Title: rpl23 (Large ribosomal subunit protein uL14) in Oreochromis niloticus

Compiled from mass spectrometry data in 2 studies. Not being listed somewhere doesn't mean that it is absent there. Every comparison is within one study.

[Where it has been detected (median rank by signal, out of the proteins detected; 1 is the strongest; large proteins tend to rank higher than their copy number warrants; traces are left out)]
  kidney — no. 250 of 1100 (1 study)
  sperm — no. 1100 of 2700 (1 study)

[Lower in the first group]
  32 °C vs 28 °C for 120 days — sperm of adult male Nile tilapia — 1.8-fold (n=6)